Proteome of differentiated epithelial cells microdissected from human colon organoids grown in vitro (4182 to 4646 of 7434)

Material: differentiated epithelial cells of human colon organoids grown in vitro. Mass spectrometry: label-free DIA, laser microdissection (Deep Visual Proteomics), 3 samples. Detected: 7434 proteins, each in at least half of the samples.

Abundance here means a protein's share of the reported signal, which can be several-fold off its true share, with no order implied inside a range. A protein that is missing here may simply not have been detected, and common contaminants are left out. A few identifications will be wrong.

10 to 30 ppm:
- AATF
- ABCB7
- ABCB8
- ACTR10
- ADO
- AFG1L
- AFG2B
- AGPAT1
- AKAP8L
- ANKS1A
- ANKS6
- ANO9
- ANPEP
- ARAP1
- ARFGEF3
- ARHGAP44
- ARHGAP5
- ARHGEF40
- ARIH1
- ARRDC1
- ASMTL
- ATG5
- AURKA
- B3GNT2
- BABAM1
- BASP1
- BAZ2A
- BCL2L13
- BCL7C
- BHLHE40
- BIN3
- BLOC1S1
- BLOC1S4
- BLOC1S5
- BLVRA
- BUD13
- C1S
- C2CD5
- C6orf132
- C8orf82
- CA1
- CAB39L
- CAPN15
- CAPN9
- CARNMT1
- CASP8
- CBLB
- CBLC
- CBLL1
- CC2D1B
- CCDC50
- CCDC88C
- CCNB1
- CD109
- CDC26
- CDK12
- CDK2
- CDK5RAP2
- CDKAL1
- CDKN1B
- CERT1
- CES3
- CFAP91
- CIAO2A
- CIAO3
- CIP2A
- CLK3
- CLSTN1
- CNNM2
- CNOT11
- CNTRL
- COA7
- COIL
- COMMD5
- COPS7B
- CORO1A
- CPA4
- CPNE2
- CST6
- CTH
- CUSTOS
- CYP27A1
- CYP2D6
- DCAF1
- DCAF8
- DCTN5
- DCTN6
- DCUN1D1
- DDX10
- DDX31
- DENND10
- DHRS9
- DMAP1
- DMD
- DNAAF10
- DNAH9
- DNAJC1
- DNAJC5
- DNASE2
- DNTTIP1
- DOHH
- DPP4
- DPY19L1
- DPYSL3
- DRAP1
- DYRK1A
- EIF2D
- EIF4E2
- ELP2
- ENOPH1
- ERC1
- EXD2
- EXOC6
- EXOSC9
- FAM169A
- FAM83F
- FECH
- FEZ2
- FGL2
- FLVCR1
- FLYWCH2
- FNTB
- GABARAP
- GABPA
- GALC
- GATD1
- GCG
- GEMIN4
- GGCX
- GIT2
- GJB3
- GLB1
- GLB1L2
- GMIP
- GNAI1
- GNAO1
- GNL2
- GOLT1B
- GPRC5C
- GRN
- GSK3A
- GSTA1
- GTF2A1
- GTF3C4
- GULP1
- HAL
- HEATR5B
- HEBP2
- HLTF
- HPGD
- HSCB
- IFIH1
- IL1RN
- IL33
- INAVA
- INPP1
- INTS13
- INTS5
- INTS7
- ISG20
- ISY1
- ITPR2
- IVNS1ABP
- JAGN1
- JAK1
- KANK1
- KCNAB2
- KDSR
- KLF4
- LAMA4
- LCN15
- LCP1
- LEO1
- LIG1
- LMCD1
- LMF1
- LMTK2
- LONP2
- LRWD1
- LSM14B
- LTV1
- LYRM4
- LYRM7
- MACO1
- MAK16
- MAN1B1
- MANSC1
- MAP1LC3B
- MAPK6
- MAST2
- MCC
- MCMBP
- MDP1
- ME3
- MEA1
- MED11
- MED24
- METTL1
- METTL15
- METTL16
- METTL17
- MFF
- MFSD10
- MGAM2
- MGAT1
- MGME1
- MICAL2
- MICOS13
- MIER1
- MINDY1
- MINPP1
- MIOS
- MLPH
- MLYCD
- MMAA
- MORF4L2
- MPO
- MRM1
- MRPL27
- MRTFB
- MSH3
- MSN
- MST1R
- MT-ND2
- MTHFR
- MYLK
- MYO9B
- MZT2B
- NAGLU
- NBEAL1
- NCAPG
- NCAPH
- NDC1
- NDUFAF1
- NECTIN3
- NEDD1
- NF2
- NFIA
- NFKBIB
- NFYC
- NGDN
- NGEF
- NKAP
- NKIRAS2
- NLE1
- NME6
- NMRAL1
- NOC3L
- NOC4L
- NOL10
- NOL9
- NPEPL1
- NR2C2AP
- NSMCE2
- NSUN4
- NT5E
- NTMT1
- NUBPL
- OARD1
- ORC4
- OSBPL10
- OSBPL3
- OTOP2
- P2RX4
- PAIP2
- PAK1IP1
- PATJ
- PCSK5
- PCTP
- PEDS1
- PEX6
- PHACTR4
- PHLDB1
- PIGO
- PIK3AP1
- PIK3C2B
- PIK3R4
- PITPNM1
- PLBD1
- PLD1
- PLEKHF2
- PLEKHG3
- PNISR
- POGLUT1
- POGLUT3
- POLD4
- POLE3
- POLR1A
- POLR2I
- POLR2J
- POLRMT
- PPIL2
- PPP1R13B
- PPP1R16A
- PPP1R9A
- PPP2R1B
- PPP3CB
- PPP4R1
- PPRC1
- PRKCI
- PRPF39
- PRPH
- PRRC2B
- PRUNE1
- PRUNE2
- PSTPIP2
- PTGS1
- PTK2B
- PTK6
- PTPN12
- PTPN2
- PXDN
- QRICH1
- QSOX2
- RAB11FIP1
- RAB32
- RAB33B
- RAB43
- RAB8B
- RAC3
- RACGAP1
- RAPH1
- RARS2
- RASSF7
- RAVER2
- RBBP5
- RBFA
- RBFOX2
- RBM19
- RBM34
- RBM6
- RCL1
- RCOR3
- RDH10
- REEP6
- REL
- RFC3
- RGPD1/RGPD2
- RNASE7
- RNF128
- RNF31
- RPL7L1
- RPP40
- RPRD2
- RPS19BP1
- RYR3
- SAP130
- SCAF1
- SCOC
- SDE2
- SDHC
- SEC14L2
- SEPSECS
- SH3BP4
- SHFL
- SHH
- SIL1
- SIPA1L3
- SLC17A5
- SLC1A4
- SLC20A1
- SLC27A3
- SLC33A1
- SLC35E1
- SLC44A4
- SLC4A1
- SLC50A1
- SLC9A1
- SMAD5
- SMG7
- SMIM20
- SMN1
- SNX17
- SNX25
- SNX30
- SORBS2
- SP3
- SPAST
- SPATA13
- SPG7
- SPIN1
- SPTB
- SPTY2D1
- SRCIN1
- SRFBP1
- SS18
- ST3GAL4
- STK10
- STK38L
- STX5
- SUGP2
- SUOX
- SURF1
- SYF2
- SYNJ2
- SYNM
- SYNPO
- SYTL2
- SYTL4
- SYVN1
- TAB1
- TATDN1
- TBC1D5
- TBK1
- TDRD7
- THG1L
- THNSL1
- TIMMDC1
- TINAGL1
- TLE1
- TMC5
- TMCO4
- TMEM167A
- TMEM179B
- TMEM192
- TMEM263
- TMEM51
- TMEM59
- TMTC3
- TNIP1
- TNS3
- TNS4
- TOE1
- TOX4
- TRAPPC13
- TRAPPC6B
- TRAPPC9
- TRIO
- TRMT1
- TRMT5
- TTC27
- TTC9C
- TTYH3
- TUBA3C
- TXNDC9
- UAP1L1
- UBAC1
- UBAP1
- UBE2A
- UBQLN2
- UBR7
- UGGT2
- UNG
- UNK
- USP48
- UTP20
- UVRAG
- UXT
- VAMP7
- VIPAS39
- VPS35L
- VPS50
- VSIG2
- VTI1A
- WASHC3
- WDR26
- WDR3
- WFS1
- ZBTB7B
- ZC3H4
- ZC3HC1
- ZDHHC13
- ZNF143
- ZNF687
- ZNRF2